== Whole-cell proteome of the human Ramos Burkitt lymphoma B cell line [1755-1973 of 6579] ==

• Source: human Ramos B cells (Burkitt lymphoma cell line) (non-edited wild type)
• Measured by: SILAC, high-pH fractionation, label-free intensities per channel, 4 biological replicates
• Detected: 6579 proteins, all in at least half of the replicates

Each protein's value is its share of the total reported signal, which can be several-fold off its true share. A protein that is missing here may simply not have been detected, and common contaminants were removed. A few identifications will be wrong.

GMP reductase 2 (GMPR2): 67 ppm; Splicing factor 3B subunit 4 (SF3B4): 67 ppm; Aflatoxin B1 aldehyde reductase member 2 (AKR7A2): 67 ppm; Large ribosomal subunit protein mL44 (MRPL44): 67 ppm; Ribosomal biogenesis protein LAS1L (LAS1L): 67 ppm; Glutaryl-CoA dehydrogenase, mitochondrial (GCDH): 67 ppm; Immunoglobulin J chain (JCHAIN): 66 ppm; Vinculin (VCL): 66 ppm; RNA-binding protein 12B (RBM12B): 66 ppm; Retinoid-inducible serine carboxypeptidase (SCPEP1): 66 ppm; Peroxisomal acyl-coenzyme A oxidase 1 (ACOX1): 66 ppm; RNA polymerase-associated protein CTR9 homolog (CTR9): 66 ppm; Core-binding factor subunit beta (CBFB): 66 ppm; Armadillo repeat-containing protein 6 (ARMC6): 66 ppm; Rho guanine nucleotide exchange factor 18 (ARHGEF18): 66 ppm; Protein PRRC2A (PRRC2A): 66 ppm; Selenocysteine-specific elongation factor (EEFSEC): 66 ppm; N-acetyltaurine hydrolase (PTER): 66 ppm.
5-hydroxymethyl-dUMP N-hydrolase (DNPH1): 66 ppm; AP-2 complex subunit alpha-2 (AP2A2): 66 ppm; Telomeric repeat-binding factor 2-interacting protein 1 (TERF2IP): 66 ppm; CD81 antigen (CD81): 66 ppm; Ubiquitin-like domain-containing CTD phosphatase 1 (UBLCP1): 66 ppm; Nuclear pore complex protein Nup88 (NUP88): 66 ppm; Cyclin-dependent kinase 2 (CDK2): 66 ppm; Superkiller complex protein 2 (SKIC2): 66 ppm; Nucleoporin p58/p45 (NUP58): 66 ppm; Xaa-Arg dipeptidase (PM20D2): 66 ppm; Nucleoporin Nup43 (NUP43): 66 ppm; U3 small nucleolar RNA-associated protein 6 homolog (UTP6): 65 ppm; Protein transport protein Sec61 subunit alpha isoform 1 (SEC61A1): 65 ppm; Polymerase delta-interacting protein 3 (POLDIP3): 65 ppm; THO complex subunit 3 (THOC3): 65 ppm; Death-inducer obliterator 1 (DIDO1): 65 ppm; Lysine-specific demethylase 3B (KDM3B): 65 ppm; Gamma-tubulin complex component 2 (TUBGCP2): 65 ppm.
ADP-ribosylation factor 4 (ARF4): 65 ppm; Tyrosine-protein kinase SYK (SYK): 65 ppm; Nucleolar protein 14 (NOP14): 65 ppm; Serine/threonine-protein kinase 26 (STK26): 64 ppm; Nucleoporin SEH1 (SEH1L): 64 ppm; Integrator complex subunit 3 (INTS3): 64 ppm; Polynucleotide 5'-hydroxyl-kinase NOL9 (NOL9): 64 ppm; AP-2 complex subunit mu (AP2M1): 64 ppm; Vesicle-associated membrane protein-associated protein B/C (VAPB): 64 ppm; FK506-binding protein 15 (FKBP15): 64 ppm; Fanconi anemia group I protein (FANCI): 64 ppm; Adapter SH3BGRL (SH3BGRL): 64 ppm; Sorting nexin-12 (SNX12): 64 ppm; Cell division cycle protein 27 homolog (CDC27): 64 ppm; Transcriptional repressor p66-beta (GATAD2B): 64 ppm; Calcium-regulated heat-stable protein 1 (CARHSP1): 63 ppm; Phosphoribosyl pyrophosphate synthase-associated protein 1 (PRPSAP1): 63 ppm; Activated RNA polymerase II transcriptional coactivator p15 (SUB1): 63 ppm.
Ubiquitin-associated protein 2 (UBAP2): 63 ppm; Transcription factor BTF3 homolog 4 (BTF3L4): 63 ppm; Cytoplasmic aconitate hydratase (ACO1): 63 ppm; Serine/threonine-protein kinase N1 (PKN1): 63 ppm; Aminopeptidase B (RNPEP): 63 ppm; Methyl-CpG-binding domain protein 2 (MBD2): 63 ppm; Thioredoxin, mitochondrial (TXN2): 63 ppm; Large ribosomal subunit protein mL38 (MRPL38): 63 ppm; Ubiquitin carboxyl-terminal hydrolase 34 (USP34): 63 ppm; Phosphoinositide 3-kinase regulatory subunit 4 (PIK3R4): 62 ppm; Cathepsin D (CTSD): 62 ppm; ATP synthase F(1) complex subunit epsilon, mitochondrial (ATP5F1E/ATP5F1EP2): 62 ppm; Damage-control phosphatase ARMT1 (ARMT1): 62 ppm; Leucine-rich repeat and WD repeat-containing protein 1 (LRWD1): 62 ppm; 2-oxoisovalerate dehydrogenase subunit alpha, mitochondrial (BCKDHA): 62 ppm; Metastasis-associated protein MTA1 (MTA1): 62 ppm; Leucine-rich repeat protein SHOC-2 (SHOC2): 62 ppm; E3 ubiquitin-protein ligase BRE1B (RNF40): 62 ppm.
Large ribosomal subunit protein mL37 (MRPL37): 62 ppm; Nucleolar GTP-binding protein 2 (GNL2): 62 ppm; 28S rRNA (cytosine-C(5))-methyltransferase (NSUN5): 62 ppm; Surfeit locus protein 4 (SURF4): 62 ppm; Rab GTPase-binding effector protein 1 (RABEP1): 61 ppm; Isocitrate dehydrogenase [NADP], mitochondrial (IDH2): 61 ppm; Epidermal growth factor receptor substrate 15-like 1 (EPS15L1): 61 ppm; DNA mismatch repair protein Mlh1 (MLH1): 61 ppm; Pyridoxal phosphate homeostasis protein (PLPBP): 61 ppm; Vasodilator-stimulated phosphoprotein (VASP): 61 ppm; Small ribosomal subunit protein bS1m (MRPS28): 61 ppm; Neurolysin, mitochondrial (NLN): 61 ppm; Ethanolamine-phosphate cytidylyltransferase (PCYT2): 61 ppm; Golgin subfamily A member 2 (GOLGA2): 61 ppm; NADPH:adrenodoxin oxidoreductase, mitochondrial (FDXR): 61 ppm; Protein kinase C delta type (PRKCD): 61 ppm; CDGSH iron-sulfur domain-containing protein 2 (CISD2): 61 ppm; RNA-binding protein Musashi homolog 2 (MSI2): 61 ppm.
Suppressor of tumorigenicity 14 protein (ST14): 61 ppm; NmrA-like family domain-containing protein 1 (NMRAL1): 61 ppm; ATPase GET3 (GET3): 61 ppm; 2'-5'-oligoadenylate synthase 2 (OAS2): 61 ppm; Synaptosomal-associated protein 23 (SNAP23): 61 ppm; E3 ubiquitin-protein ligase RBBP6 (RBBP6): 61 ppm; Opioid growth factor receptor (OGFR): 61 ppm; Pre-mRNA-splicing factor RBM22 (RBM22): 61 ppm; Conserved oligomeric Golgi complex subunit 2 (COG2): 60 ppm; Transport and Golgi organization protein 1 homolog (MIA3): 60 ppm; Probable E3 ubiquitin-protein ligase HERC4 (HERC4): 60 ppm; Chaperone Ric-8A (RIC8A): 60 ppm; Endophilin-B1 (SH3GLB1): 60 ppm; OCIA domain-containing protein 1 (OCIAD1): 60 ppm; Lanosterol 14-alpha demethylase (CYP51A1): 60 ppm; tRNA (adenine(58)-N(1))-methyltransferase non-catalytic subunit TRM6 (TRMT6): 60 ppm; Guanine nucleotide-binding protein-like 1 (GNL1): 60 ppm; 1-phosphatidylinositol 3-phosphate 5-kinase (PIKFYVE): 60 ppm.
Serine/threonine-protein kinase Nek9 (NEK9): 60 ppm; Pseudouridylate synthase 1 homolog (PUS1): 60 ppm; Exocyst complex component 4 (EXOC4): 60 ppm; ATP-dependent RNA helicase DDX54 (DDX54): 60 ppm; Oxaloacetate tautomerase FAHD2A, mitochondrial (FAHD2A/FAHD2B): 60 ppm; NHL repeat-containing protein 2 (NHLRC2): 59 ppm; Calpain small subunit 1 (CAPNS1): 59 ppm; Protein NipSnap homolog 1 (NIPSNAP1): 59 ppm; Acireductone dioxygenase (ADI1): 59 ppm; Pyruvate dehydrogenase protein X component, mitochondrial (PDHX): 59 ppm; Interferon regulatory factor 4 (IRF4): 59 ppm; Cysteine and glycine-rich protein 1 (CSRP1): 59 ppm; Interferon-inducible double-stranded RNA-dependent protein kinase activator A (PRKRA): 59 ppm; Metaxin-2 (MTX2): 59 ppm; Pentatricopeptide repeat-containing protein 1, mitochondrial (PTCD1): 59 ppm; DNA-directed RNA polymerase, mitochondrial (POLRMT): 59 ppm; UDP-N-acetylglucosamine--peptide N-acetylglucosaminyltransferase 110 kDa subunit (OGT): 59 ppm; Isocitrate dehydrogenase [NAD] subunit gamma, mitochondrial (IDH3G): 59 ppm.
Probable ATP-dependent RNA helicase DDX52 (DDX52): 59 ppm; FAS-associated factor 2 (FAF2): 59 ppm; Protein phosphatase 1 regulatory subunit 12A (PPP1R12A): 59 ppm; DNA polymerase alpha subunit B (POLA2): 59 ppm; Pumilio homolog 1 (PUM1): 59 ppm; Acetoacetyl-CoA synthetase (AACS): 59 ppm; CDGSH iron-sulfur domain-containing protein 1 (CISD1): 59 ppm; TATA-binding protein-associated factor 172 (BTAF1): 59 ppm; Phosphoinositide 3-kinase adapter protein 1 (PIK3AP1): 58 ppm; THO complex subunit 7 (THOC7): 58 ppm; Transcriptional repressor p66-alpha (GATAD2A): 58 ppm; Membrane-associated progesterone receptor component 2 (PGRMC2): 58 ppm; Acetyl-coenzyme A synthetase 2-like, mitochondrial (ACSS1): 58 ppm; Syntaxin-binding protein 3 (STXBP3): 58 ppm; Tetratricopeptide repeat protein 1 (TTC1): 58 ppm; Rho guanine nucleotide exchange factor 7 (ARHGEF7): 58 ppm; Large ribosomal subunit protein uL13m (MRPL13): 58 ppm; Reticulon-3 (RTN3): 58 ppm.
Plexin-A1 (PLXNA1): 58 ppm; Branched-chain-amino-acid aminotransferase, mitochondrial (BCAT2): 58 ppm; Alpha-globin transcription factor CP2 (TFCP2): 58 ppm; V-type proton ATPase subunit G 1 (ATP6V1G1): 58 ppm; Filamin-B (FLNB): 57 ppm; Trafficking protein particle complex subunit 4 (TRAPPC4): 57 ppm; Nucleolar protein 10 (NOL10): 57 ppm; Vesicle-associated membrane protein 8 (VAMP8): 57 ppm; 3-ketoacyl-CoA thiolase, peroxisomal (ACAA1): 57 ppm; Mitochondrial glutamate carrier 1 (SLC25A22): 57 ppm; Choline transporter-like protein 1 (SLC44A1): 57 ppm; TRAF-interacting protein with FHA domain-containing protein A (TIFA): 57 ppm; Gamma-glutamylcyclotransferase (GGCT): 57 ppm; Protein TMED8 (TMED8): 57 ppm; Stromal membrane-associated protein 2 (SMAP2): 57 ppm; Arf-GAP with coiled-coil, ANK repeat and PH domain-containing protein 2 (ACAP2): 57 ppm; Nucleolar protein 16 (NOP16): 57 ppm; FAD synthase (FLAD1): 57 ppm.
Histone-lysine N-methyltransferase EZH2 (EZH2): 57 ppm; U4/U6 small nuclear ribonucleoprotein Prp3 (PRPF3): 57 ppm; Nucleoporin NUP188 (NUP188): 57 ppm; Vacuolar fusion protein CCZ1 homolog (CCZ1/CCZ1B): 57 ppm; Docking protein 3 (DOK3): 57 ppm; E3 ubiquitin/ISG15 ligase TRIM25 (TRIM25): 57 ppm; Rho-associated protein kinase 1 (ROCK1): 57 ppm; 26S proteasome non-ATPase regulatory subunit 10 (PSMD10): 57 ppm; Telomeric repeat-binding factor 2 (TERF2): 57 ppm; Delta(24)-sterol reductase (DHCR24): 57 ppm; Protein FAM107B (FAM107B): 57 ppm; Nucleosome-remodeling factor subunit BPTF (BPTF): 57 ppm; Transformer-2 protein homolog alpha (TRA2A): 57 ppm; 60S ribosomal export protein NMD3 (NMD3): 56 ppm; Y-box-binding protein 3 (YBX3): 56 ppm; ATP synthase F(0) complex subunit k, mitochondrial (ATP5MK): 56 ppm; Developmentally-regulated GTP-binding protein 2 (DRG2): 56 ppm; Signal transducer and activator of transcription 6 (STAT6): 56 ppm.
Hepatocyte growth factor-regulated tyrosine kinase substrate (HGS): 56 ppm; Endoribonuclease Dicer (DICER1): 56 ppm; WASH complex subunit 5 (WASHC5): 56 ppm; Solute carrier family 2, facilitated glucose transporter member 5 (SLC2A5): 56 ppm; 14 kDa phosphohistidine phosphatase (PHPT1): 56 ppm; NADH dehydrogenase [ubiquinone] 1 alpha subcomplex subunit 2 (NDUFA2): 56 ppm; Peptidylprolyl isomerase domain and WD repeat-containing protein 1 (PPWD1): 56 ppm; Gem-associated protein 4 (GEMIN4): 56 ppm; B-cell antigen receptor complex-associated protein alpha chain (CD79A): 56 ppm; Pogo transposable element with ZNF domain (POGZ): 56 ppm; Ribonuclease H2 subunit C (RNASEH2C): 56 ppm; DNA-directed RNA polymerase II subunit RPB3 (POLR2C): 56 ppm; Dual specificity mitogen-activated protein kinase kinase 2 (MAP2K2): 55 ppm; Ankyrin repeat domain-containing protein 13A (ANKRD13A): 55 ppm; Coiled-coil domain-containing protein 25 (CCDC25): 55 ppm; DNA mismatch repair protein Msh3 (MSH3): 55 ppm; Mitochondrial fission 1 protein (FIS1): 55 ppm; U3 small nucleolar ribonucleoprotein protein IMP4 (IMP4): 55 ppm.
Histone chaperone ASF1A (ASF1A): 55 ppm; ADP-ribosylation factor-binding protein GGA3 (GGA3): 55 ppm; Protein phosphatase 1 regulatory subunit 14B (PPP1R14B): 55 ppm; Spermine synthase (SMS): 55 ppm; Solute carrier family 2, facilitated glucose transporter member 1 (SLC2A1): 55 ppm; MOB kinase activator 1A (MOB1A): 55 ppm; Ribose-phosphate pyrophosphokinase 2 (PRPS2): 55 ppm; Unconventional myosin-IXb (MYO9B): 55 ppm; Nuclear receptor coactivator 5 (NCOA5): 55 ppm; Parafibromin (CDC73): 55 ppm; Coiled-coil domain-containing protein 6 (CCDC6): 55 ppm; N-terminal kinase-like protein (SCYL1): 55 ppm; NAD(P)H oxidoreductase RTN4IP1, mitochondrial (RTN4IP1): 55 ppm; Paladin (PALD1): 55 ppm; Cell division cycle protein 16 homolog (CDC16): 55 ppm; Ribosomal protein S6 kinase alpha-3 (RPS6KA3): 55 ppm; ATP-dependent RNA helicase DHX29 (DHX29): 54 ppm; Large ribosomal subunit protein mL39 (MRPL39): 54 ppm.
Polycomb protein SUZ12 (SUZ12): 54 ppm; Deoxyribose-phosphate aldolase (DERA): 54 ppm; Endoplasmic reticulum transmembrane helix translocase (ATP13A1): 54 ppm.